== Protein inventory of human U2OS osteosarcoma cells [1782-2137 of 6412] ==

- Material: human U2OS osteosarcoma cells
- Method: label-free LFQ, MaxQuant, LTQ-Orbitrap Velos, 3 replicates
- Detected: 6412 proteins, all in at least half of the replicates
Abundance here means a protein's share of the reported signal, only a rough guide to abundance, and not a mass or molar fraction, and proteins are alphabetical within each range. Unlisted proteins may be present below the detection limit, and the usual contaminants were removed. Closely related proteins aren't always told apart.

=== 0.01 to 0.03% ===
L-aminoadipate-semialdehyde dehydrogenase-phosphopantetheinyl transferase (AASDHPPT) [Q9NRN7]; BRISC complex subunit Abraxas 2 (ABRAXAS2) [Q15018]; Actin, alpha cardiac muscle 1 (ACTC1/ACTA1) [P68032]; Actin-like protein 6A (ACTL6A) [O96019]; Gamma-adducin (ADD3) [Q9UEY8]; ADP-ribosylhydrolase ARH3 (ADPRS) [Q9NX46]; Aminoacyl tRNA synthase complex-interacting multifunctional protein 2 (AIMP2) [Q13155]; Adenylate kinase isoenzyme 6 (AK6) [Q9Y3D8]; Ankyrin repeat domain-containing protein 17 (ANKRD17) [O75179]; Acidic leucine-rich nuclear phosphoprotein 32 family member E (ANP32E) [Q9BTT0].
Apoptosis inhibitor 5 (API5) [Q9BZZ5]; Arf-GAP with Rho-GAP domain, ANK repeat and PH domain-containing protein 1 (ARAP1) [Q96P48]; ADP-ribosylation factor GTPase-activating protein 1 (ARFGAP1) [Q8N6T3]; Brefeldin A-inhibited guanine nucleotide-exchange protein 2 (ARFGEF2) [Q9Y6D5]; Rho GTPase-activating protein 17 (ARHGAP17) [Q68EM7]; Rho guanine nucleotide exchange factor 1 (ARHGEF1) [Q92888]; Actin-related protein 2/3 complex subunit 1A (ARPC1A) [Q92747]; Histone chaperone ASF1A (ASF1A) [Q9Y294]; Cysteine protease ATG4B (ATG4B) [Q9Y4P1]; V-type proton ATPase subunit S1 (ATP6AP1) [Q15904].
V-type proton ATPase subunit H (ATP6V1H) [Q9UI12]; cDNA FLJ59459, highly similar to WW domain-binding protein 2 (B4DDJ2); Pre-mRNA-splicing factor SPF27 (BCAS2) [O75934]; Bridge-like lipid transfer protein family member 3A (BLTP3A) [Q6BDS2]; Calcium/calmodulin-dependent protein kinase type II subunit gamma (CAMK2G) [Q13555]; Soluble calcium-activated nucleotidase 1 (CANT1) [Q8WVQ1]; Peripheral plasma membrane protein CASK (CASK) [O14936]; Caspase-8 (CASP8) [Q14790]; Caveolae-associated protein 2 (CAVIN2) [O95810]; Core-binding factor subunit beta (CBFB) [Q13951].
Pre-mRNA-processing factor 17 (CDC40) [O60508]; Cell division control protein 45 homolog (CDC45) [O75419]; CUGBP Elav-like family member 1 (CELF1) [Q92879]; Charged multivesicular body protein 4b (CHMP4B) [Q9H444]; Calcineurin B homologous protein 1 (CHP1) [Q99653]; Chromatin target of PRMT1 protein (CHTOP) [Q9Y3Y2]; COMM domain-containing protein 4 (COMMD4) [Q9H0A8]; COMM domain-containing protein 8 (COMMD8) [Q9NX08]; Cytochrome c oxidase subunit 6B1 (COX6B1) [P14854]; Cleavage and polyadenylation specificity factor subunit 6 (CPSF6) [Q16630].
Alpha-catulin (CTNNAL1) [Q9UBT7]; Protein CutA (CUTA) [O60888]; CYFIP-related Rac1 interactor B (CYRIB) [Q9NUQ9]; Death-associated protein kinase 3 (DAPK3) [O43293]; Deoxycytidine kinase (DCK) [P27707]; mRNA-decapping enzyme 1A (DCP1A) [Q9NPI6]; Probable ATP-dependent RNA helicase DDX10 (DDX10) [Q13206]; ATP-dependent DNA helicase DDX31 (DDX31) [Q9H8H2]; ATP-dependent RNA helicase DDX50 (DDX50) [Q9BQ39]; Derlin-1 (DERL1) [Q9BUN8].
Pre-mRNA-splicing factor ATP-dependent RNA helicase DHX16 (DHX16) [O60231]; Probable ATP-dependent RNA helicase DHX37 (DHX37) [Q8IY37]; Pre-mRNA-splicing factor ATP-dependent RNA helicase PRP16 (DHX38) [Q92620]; DnaJ homolog subfamily B member 5 (DNAJB5) [O75953]; Dynamin-2 (DNM2) [P50570]; Dynein light chain roadblock-type 1 (DYNLRB1) [Q9NP97]; Endothelial differentiation-related factor 1 (EDF1) [O60869]; Polycomb protein EED (EED) [O75530]; Eukaryotic initiation factor 4A-II (EIF4A2) [Q14240]; Eukaryotic translation initiation factor 4E (EIF4E) [P06730].
Epithelial splicing regulatory protein 1 (ESRP1) [Q6NXG1]; Exosome complex component RRP40 (EXOSC3) [Q9NQT5]; FAS-associated factor 2 (FAF2) [Q96CS3]; Protein NOXP20 (FAM114A1) [Q8IWE2]; Protein FAM114A2 (FAM114A2) [Q9NRY5]; F-box/LRR-repeat protein 20 (FBXL20) [Q96IG2]; Ferritin heavy chain (FTH1) [P02794]; GTPase-activating protein and VPS9 domain-containing protein 1 (GAPVD1) [Q14C86]; Elongation factor G, mitochondrial (GFM1) [Q96RP9]; Gamma-glutamylcyclotransferase (GGCT) [O75223].
DNA replication complex GINS protein SLD5 (GINS4) [Q9BRT9]; Guanine nucleotide-binding protein G(i) subunit alpha-3 (GNAI3) [P08754]; Glucosamine-6-phosphate deaminase 1 (GNPDA1) [P46926]; Gasdermin-E (GSDME) [O60443]; General transcription factor IIE subunit 1 (GTF2E1) [P29083]; General transcription factor IIH subunit 2-like protein (GTF2H2C) [Q6P1K8]; General transcription factor 3C polypeptide 4 (GTF3C4) [Q9UKN8]; Histone H2AX (H2AX) [P16104]; Heme-binding protein 1 (HEBP1) [Q9NRV9]; Heterogeneous nuclear ribonucleoprotein A0 (HNRNPA0) [Q13151].
Hippocalcin-like protein 1 (HPCAL1/HPCA) [P37235]; Heat shock 70 kDa protein 12A (HSPA12A) [O43301]; Heat shock 70 kDa protein 14 (HSPA14) [Q0VDF9]; 17S U2 SnRNP complex component HTATSF1 (HTATSF1) [O43719]; Interferon-induced protein with tetratricopeptide repeats 5 (IFIT5) [Q13325]; Inverted formin-2 (INF2) [Q27J81]; Integrator complex subunit 3 (INTS3) [Q68E01]; Importin-11 (IPO11) [Q9UI26]; Importin-4 (IPO4) [Q8TEX9]; Interferon regulatory factor 2-binding protein 1 (IRF2BP1) [Q8IU81].
IST1 homolog (IST1) [P53990]; Kinesin-like protein KIF23 (KIF23) [Q02241]; Laminin subunit beta-3 (LAMB3) [Q13751]; Ragulator complex protein LAMTOR1 (LAMTOR1) [Q6IAA8]; Delta(14)-sterol reductase LBR (LBR) [Q14739]; Galectin-3-binding protein (LGALS3BP) [Q08380]; LIM domain kinase 2 (LIMK2) [P53671]; Leucine zipper protein 1 (LUZP1) [Q86V48]; Protein LZIC (LZIC) [Q8WZA0]; Leucine zipper transcription factor-like protein 1 (LZTFL1) [Q9NQ48].
Mitotic spindle assembly checkpoint protein MAD1 (MAD1L1) [Q9Y6D9]; Mitogen-activated protein kinase 3 (MAPK3) [P27361]; Mini-chromosome maintenance complex-binding protein (MCMBP) [Q9BTE3]; Malignant T-cell-amplified sequence 1 (MCTS1) [Q9ULC4]; Methionine aminopeptidase 2 (METAP2) [P50579]; Mitochondrial genome maintenance exonuclease 1 (MGME1) [Q9BQP7]; Muskelin (MKLN1) [Q9UL63]; CDK-activating kinase assembly factor MAT1 (MNAT1) [P51948]; Large ribosomal subunit protein mL45 (MRPL45) [Q9BRJ2]; Large ribosomal subunit protein mL49 (MRPL49) [Q13405].
Small ribosomal subunit protein uS7m (MRPS7) [Q9Y2R9]; Phosphatidylinositol-3,5-bisphosphate 3-phosphatase MTMR2 (MTMR2) [Q13614]; Unconventional myosin-XVIIIa (MYO18A) [Q92614]; N-alpha-acetyltransferase 50 (NAA50) [Q9GZZ1]; NBAS subunit of NRZ tethering complex (NBAS) [A2RRP1]; NADH dehydrogenase [ubiquinone] 1 alpha subcomplex subunit 11 (NDUFA11) [Q86Y39]; NADH dehydrogenase [ubiquinone] 1 alpha subcomplex assembly factor 2 (NDUFAF2) [Q8N183]; Neurofibromin (NF1) [P21359]; Nuclear factor NF-kappa-B p100 subunit (NFKB2) [Q00653]; Nuclear transcription factor Y subunit alpha (NFYA) [P23511].
NHL repeat-containing protein 2 (NHLRC2) [Q8NBF2]; Nucleoside diphosphate kinase homolog 7 (NME7) [Q9Y5B8]; Nitric oxide-associated protein 1 (NOA1) [Q8NC60]; Nuclear speckle splicing regulatory protein 1 (NSRP1) [Q9H0G5]; Nucleotide triphosphate diphosphatase NUDT15 (NUDT15) [Q9NV35]; Nucleoporin NUP188 (NUP188) [Q5SRE5]; Nuclear pore complex protein Nup50 (NUP50) [Q9UKX7]; Oxysterol-binding protein-related protein 9 (OSBPL9) [Q96SU4]; Osteoclast-stimulating factor 1 (OSTF1) [Q92882]; Ubiquitin thioesterase otulin (OTULIN) [Q96BN8].
Platelet-activating factor acetylhydrolase IB subunit beta (PAFAH1B1) [P43034]; Poly(A) polymerase gamma (PAPOLG) [Q9BWT3]; Partitioning defective 3 homolog (PARD3) [Q8TEW0]; Protein mono-ADP-ribosyltransferase PARP4 (PARP4) [Q9UKK3]; Programmed cell death protein 4 (PDCD4) [Q53EL6]; Protein disulfide-isomerase A5 (PDIA5) [Q14554]; Pyruvate dehydrogenase phosphatase regulatory subunit, mitochondrial (PDPR) [Q8NCN5]; PHD finger protein 6 (PHF6) [Q8IWS0]; Peptidyl-prolyl cis-trans isomerase NIMA-interacting 1 (PIN1) [Q13526]; Phosphatidylinositol 5-phosphate 4-kinase type-2 gamma (PIP4K2C) [Q8TBX8].
Serine/threonine-protein kinase N2 (PKN2) [Q16513]; Putative phospholipase B-like 2 (PLBD2) [Q8NHP8]; DNA polymerase delta catalytic subunit (POLD1) [P28340]; DNA polymerase epsilon catalytic subunit A (POLE) [Q07864]; DNA-directed RNA polymerase II subunit RPB2 (POLR2B) [P30876]; Peptidyl-prolyl cis-trans isomerase D (PPID) [Q08752]; Protein phosphatase 1A (PPM1A) [P35813]; Serine/threonine-protein phosphatase 6 catalytic subunit (PPP6C) [O00743]; Lysosomal Pro-X carboxypeptidase (PRCP) [P42785]; cAMP-dependent protein kinase type II-alpha regulatory subunit (PRKAR2A) [P13861].
Proteasome subunit alpha type-3 (PSMA3) [P25788]; Proteasome subunit beta type-8 (PSMB8) [P28062]; PSME3-interacting protein (PSME3IP1) [Q9GZU8]; Tyrosine-protein phosphatase non-receptor type 1 (PTPN1) [P18031]; Peptidyl-tRNA hydrolase 2, mitochondrial (PTRH2) [Q9Y3E5]; Pumilio homolog 1 (PUM1) [Q14671]; Periodic tryptophan protein 1 homolog (PWP1) [Q13610]; Paxillin (PXN) [P49023]; Ser/thr protein kinase Emk1/MARK2 isoform EMK1A (Q5DNC6); Ras-related protein Rab-35 (RAB35) [Q15286].
Rab3 GTPase-activating protein catalytic subunit (RAB3GAP1) [Q15042]; Ras-related protein Ral-A (RALA) [P11233]; Ran-binding protein 6 (RANBP6) [O60518]; Retinoblastoma-associated protein (RB1) [P06400]; RNA binding protein fox-1 homolog 2 (RBFOX2) [O43251]; RNA-binding protein 28 (RBM28) [Q9NW13]; RNA-binding protein 3 (RBM3) [P98179]; Ribosomal oxygenase 2 (RIOX2) [Q8IUF8]; Rho family-interacting cell polarization regulator 1 (RIPOR1) [Q6ZS17]; Large ribosomal subunit protein eL29 (RPL29) [P47914].
Ribonuclease P protein subunit p40 (RPP40) [O75818]; Ribosomal RNA-processing protein 8 (RRP8) [O43159]; Ribosome biogenesis regulatory protein homolog (RRS1) [Q15050]; Ras suppressor protein 1 (RSU1) [Q15404]; Replication termination factor 2 (RTF2) [Q9BY42]; Protein S100-A11 (S100A11) [P31949]; Protein S100-A6 (S100A6) [P06703]; Septin-8 (SEPTIN8) [Q92599]; Splicing factor 3B subunit 5 (SF3B5) [Q9BWJ5]; Leucine-rich repeat protein SHOC-2 (SHOC2) [Q9UQ13].
Metal cation symporter ZIP14 (SLC39A14) [Q15043]; STE20-like serine/threonine-protein kinase (SLK) [Q9H2G2]; Small acidic protein (SMAP) [O00193]; SWI/SNF-related matrix-associated actin-dependent regulator of chromatin subfamily B member 1 (SMARCB1) [Q12824]; U1 small nuclear ribonucleoprotein A (SNRPA) [P09012]; SNW domain-containing protein 1 (SNW1) [Q13573]; Sorting nexin-9 (SNX9) [Q9Y5X1]; Superoxide dismutase [Mn], mitochondrial (SOD2) [P04179]; Squalene monooxygenase (SQLE) [Q14534]; Steroid receptor RNA activator 1 (SRA1) [Q9HD15].
Single-stranded DNA-binding protein, mitochondrial (SSBP1) [Q04837]; Cohesin subunit SA-2 (STAG2) [Q8N3U4]; Signal transducer and activator of transcription 3 (STAT3) [P40763]; Striatin-3 (STRN3) [Q13033]; Suppressor of fused homolog (SUFU) [Q9UMX1]; Transcription elongation factor SPT5 (SUPT5H) [O00267]; Nesprin-1 (SYNE1) [Q8NF91]; TBC1 domain family member 23 (TBC1D23) [Q9NUY8]; Treacle protein (TCOF1) [Q13428]; Thrombospondin-1 (THBS1) [P07996].
THO complex subunit 6 (THOC6) [Q86W42]; Nucleolysin TIAR (TIAL1) [Q01085]; Mitochondrial import inner membrane translocase subunit Tim21 (TIMM21) [Q9BVV7]; TIP41-like protein (TIPRL) [O75663]; Translation machinery-associated protein 16 (TMA16) [Q96EY4]; Transmembrane emp24 domain-containing protein 9 (TMED9) [Q9BVK6]; Transmembrane protein 214 (TMEM214) [Q6NUQ4]; Sigma intracellular receptor 2 (TMEM97) [Q5BJF2]; Torsin-1A-interacting protein 1 (TOR1AIP1) [Q5JTV8]; EKC/KEOPS complex subunit TP53RK (TP53RK) [Q96S44].
Tumor protein D54 (TPD52L2) [O43399]; Tropomyosin alpha-1 chain (TPM1) [P09493]; E3 ubiquitin-protein ligase TRIM33 (TRIM33) [Q9UPN9]; tRNA (adenine(58)-N(1))-methyltransferase non-catalytic subunit TRM6 (TRMT6) [Q9UJA5]; Thioredoxin domain-containing protein 9 (TXNDC9) [O14530]; Thioredoxin-like protein 4A (TXNL4A) [P83876]; U2 snRNP-associated SURP motif-containing protein (U2SURP) [O15042]; Ubiquitin-conjugating enzyme E2 D3 (UBE2D3/UBE2D2) [P61077]; E3 ubiquitin-protein ligase UBR2 (UBR2) [Q8IWV8]; E3 ubiquitin-protein ligase UBR5 (UBR5) [O95071].
UBX domain-containing protein 1 (UBXN1) [Q04323]; UBX domain-containing protein 6 (UBXN6) [Q9BZV1]; UBX domain-containing protein 7 (UBXN7) [O94888]; Uridine-cytidine kinase 2 (UCK2) [Q9BZX2]; Regulator of nonsense transcripts 2 (UPF2) [Q9HAU5]; Cytochrome b-c1 complex subunit 6, mitochondrial (UQCRH) [P07919]; Ubiquitin carboxyl-terminal hydrolase 22 (USP22) [Q9UPT9]; Ubiquitin carboxyl-terminal hydrolase 48 (USP48) [Q86UV5]; Deubiquitinating protein VCPIP1 (VCPIP1) [Q96JH7]; Serine/threonine-protein kinase VRK1 (VRK1) [Q99986].
WASH complex subunit 5 (WASHC5) [Q12768]; WD repeat-containing protein 5 (WDR5) [P61964]; Zinc finger CCCH domain-containing protein 7A (ZC3H7A) [Q8IWR0]; Zinc finger CCHC domain-containing protein 8 (ZCCHC8) [Q6NZY4]; Zinc finger RNA-binding protein (ZFR) [Q96KR1]; Zinc finger Ran-binding domain-containing protein 2 (ZRANB2) [O95218].

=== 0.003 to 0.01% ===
Protein AAR2 homolog (AAR2) [Q9Y312]; Golgi resident protein GCP60 (ACBD3) [Q9H3P7]; Arf-GAP domain and FG repeat-containing protein 1 (AGFG1) [P52594]; S-adenosylhomocysteine hydrolase-like protein 1 (AHCYL1) [O43865]; Adenylate kinase 4, mitochondrial (AK4) [P27144]; A-kinase anchor protein 12 (AKAP12) [Q02952]; Anaphase-promoting complex subunit 1 (ANAPC1) [Q9H1A4]; ADP-ribosylation factor-like protein 6 (ARL6) [Q9H0F7]; Argininosuccinate lyase (ASL) [P04424]; ATP synthase F(0) complex subunit k, mitochondrial (ATP5MK) [Q96IX5]; Golgi-resident adenosine 3',5'-bisphosphate 3'-phosphatase (BPNT2) [Q9NX62]; Transcription factor BTF3 homolog 4 (BTF3L4) [Q96K17]; Cystathionine beta-synthase (CBS) [P35520]; Craniofacial development protein 1 (CFDP1) [Q9UEE9]; Chromodomain-helicase-DNA-binding protein 1 (CHD1) [O14646]; Chromodomain-helicase-DNA-binding protein 1-like (CHD1L) [Q86WJ1]; Mitochondrial disaggregase (CLPB) [Q9H078]; Putative lipid scramblase CLPTM1 (CLPTM1) [O96005]; N-acylneuraminate cytidylyltransferase (CMAS) [Q8NFW8]; CCR4-NOT transcription complex subunit 9 (CNOT9) [Q92600]; COMM domain-containing protein 3 (COMMD3) [Q9UBI1].
Coronin-1B (CORO1B) [Q9BR76]; Lysosomal protective protein (CTSA) [P10619]; DIS3-like exonuclease 2 (DIS3L2) [Q8IYB7]; Developmentally-regulated GTP-binding protein 2 (DRG2) [P55039]; Thymidylate kinase (DTYMK) [P23919]; Dual specificity protein phosphatase 12 (DUSP12) [Q9UNI6]; EEF1A lysine methyltransferase 2 (EEF1AKMT2) [Q5JPI9]; Eukaryotic translation initiation factor 1A, X-chromosomal (EIF1AX) [P47813]; Elongator complex protein 2 (ELP2) [Q6IA86]; Epidermal growth factor receptor substrate 15-like 1 (EPS15L1) [Q9UBC2]; Peptidyl-prolyl cis-trans isomerase FKBP1A (FKBP1A) [P62942]; Glyoxalase domain-containing protein 4 (GLOD4) [Q9HC38]; Guanine nucleotide-binding protein subunit alpha-11 (GNA11) [P29992]; Bifunctional UDP-N-acetylglucosamine 2-epimerase/N-acetylmannosamine kinase (GNE) [Q9Y223]; Glycogen synthase kinase-3 beta (GSK3B) [P49841]; 3-hydroxyacyl-CoA dehydrogenase type-2 (HSD17B10) [Q99714]; Isocitrate dehydrogenase [NAD] subunit gamma, mitochondrial (IDH3G) [P51553]; Integrin alpha-2 (ITGA2) [P17301]; Kinesin-like protein KIF15 (KIF15) [Q9NS87]; Kinesin-like protein KIF1B (KIF1B) [O60333]; Serine beta-lactamase-like protein LACTB, mitochondrial (LACTB) [P83111].
Ragulator complex protein LAMTOR3 (LAMTOR3) [Q9UHA4]; LIM and senescent cell antigen-like-containing domain protein 1 (LIMS1) [P48059]; Protein LSM14 homolog B (LSM14B) [Q9BX40]; Microtubule-associated protein 1 light chain 3 beta 2 (MAP1LC3B2/MAP1LC3B) [A6NCE7]; Microtubule-associated protein 1S (MAP1S) [Q66K74]; MAP kinase-activated protein kinase 3 (MAPKAPK3) [Q16644]; Mediator of DNA damage checkpoint protein 1 (MDC1) [Q14676]; Maternal embryonic leucine zipper kinase (MELK) [Q14680]; Transport and Golgi organization protein 1 homolog (MIA3) [Q5JRA6]; DNA mismatch repair protein Mlh1 (MLH1) [P40692]; Large ribosomal subunit protein uL13m (MRPL13) [Q9BYD1]; Large ribosomal subunit protein uL15m (MRPL15) [Q9P015]; Small ribosomal subunit protein uS15m (MRPS15) [P82914]; Small ribosomal subunit protein mS40 (MRPS18B) [Q9Y676]; Mitochondrial carrier homolog 2 (MTCH2) [Q9Y6C9]; Protein LYRIC (MTDH) [Q86UE4]; Unconventional myosin-Va (MYO5A) [Q9Y4I1]; Acyl carrier protein, mitochondrial (NDUFAB1) [O14561]; Nucleoporin Nup43 (NUP43) [Q8NFH3]; Nuclear pore complex protein Nup88 (NUP88) [Q99567]; Pyruvate dehydrogenase E1 component subunit alpha, somatic form, mitochondrial (PDHA1) [P08559].
Prefoldin subunit 4 (PFDN4) [Q9NQP4]; PHD finger protein 3 (PHF3) [Q92576]; PHD finger-like domain-containing protein 5A (PHF5A) [Q7RTV0]; Phosphoinositide 3-kinase regulatory subunit 4 (PIK3R4) [Q99570]; Phospholipase A-2-activating protein (PLAA) [Q9Y263]; Pleckstrin homology domain-containing family G member 3 (PLEKHG3) [A1L390]; DNA polymerase alpha subunit B (POLA2) [Q14181]; Serum paraoxonase/arylesterase 2 (PON2) [Q15165]; Peptidyl-prolyl cis-trans isomerase-like 4 (PPIL4) [Q8WUA2]; Protein phosphatase inhibitor 2 (PPP1R2/PPP1R2B) [P41236]; Serine/threonine-protein phosphatase 4 regulatory subunit 2 (PPP4R2) [Q9NY27]; Pre-mRNA-splicing factor 38A (PRPF38A) [Q8NAV1]; Phosphoribosyl pyrophosphate synthase-associated protein 2 (PRPSAP2) [O60256]; Protein PRRC1 (PRRC1) [Q96M27]; Polypyrimidine tract-binding protein 2 (PTBP2) [Q9UKA9]; Transcriptional regulator protein Pur-beta (PURB) [Q96QR8]; Pseudouridylate synthase 1 homolog (PUS1) [Q9Y606]; Dihydropteridine reductase (QDPR) [P09417]; Transcriptional regulator QRICH1 (QRICH1) [Q2TAL8]; Sulfhydryl oxidase 2 (QSOX2) [Q6ZRP7]; Ras-related protein Rab-11B (RAB11B/RAB11A) [Q15907].
Rab3 GTPase-activating protein non-catalytic subunit (RAB3GAP2) [Q9H2M9]; RNA-binding protein 10 (RBM10) [P98175]; Retinol dehydrogenase 11 (RDH11) [Q8TC12]; Receptor-interacting serine/threonine-protein kinase 1 (RIPK1) [Q13546]; RNA-binding protein RO60 (RO60) [P10155]; Selenide, water dikinase 1 (SEPHS1) [P49903]; Leukocyte elastase inhibitor (SERPINB1) [P30740]; Splicing factor 3B subunit 4 (SF3B4) [Q15427]; SHC SH2 domain-binding protein 1 (SHCBP1) [Q8NEM2]; SKA complex subunit 1 (SKA1) [Q96BD8]; SWI/SNF-related matrix-associated actin-dependent regulator of chromatin subfamily A containing DEAD/H box 1 (SMARCAD1) [Q9H4L7]; Survival of motor neuron-related-splicing factor 30 (SMNDC1) [O75940]; Synaptosomal-associated protein 29 (SNAP29) [O95721]; Small nuclear ribonucleoprotein E (SNRPE) [P62304]; Nuclear autoantigen Sp-100 (SP100) [P23497]; Small ubiquitin-related modifier 1 (SUMO1) [P63165]; Tax1-binding protein 1 (TAX1BP1) [Q86VP1]; TBC1 domain family member 13 (TBC1D13) [Q9NVG8]; TBC1 domain family member 15 (TBC1D15) [Q8TC07]; Serine/threonine-protein kinase TBK1 (TBK1) [Q9UHD2]; Transcription elongation factor A protein 1 (TCEA1) [P23193].
tRNA (guanine(6)-N(2))-methyltransferase THUMP3 (THUMPD3) [Q9BV44]; Transmembrane emp24 domain-containing protein 7 (TMED7/TICAM2) [Q9Y3B3]; Tensin-3 (TNS3) [Q68CZ2]; Mitochondrial import receptor subunit TOM5 homolog (TOMM5) [Q8N4H5]; tRNA (guanine(26)-N(2))-dimethyltransferase (TRMT1) [Q9NXH9]; Elongation factor Ts, mitochondrial (TSFM) [P43897]; Translocator protein (TSPO) [P30536]; Thioredoxin, mitochondrial (TXN2) [Q99757]; Ubiquitin-associated protein 2 (UBAP2) [Q5T6F2]; Ubiquitin carboxyl-terminal hydrolase 28 (USP28) [Q96RU2]; WD repeat-containing protein 18 (WDR18) [Q9BV38]; WD repeat-containing protein 43 (WDR43) [Q15061]; Synaptobrevin homolog YKT6 (YKT6) [O15498]; Zinc finger CCCH domain-containing protein 11A (ZC3H11A) [O75152]; Zinc finger protein ZPR1 (ZPR1) [O75312].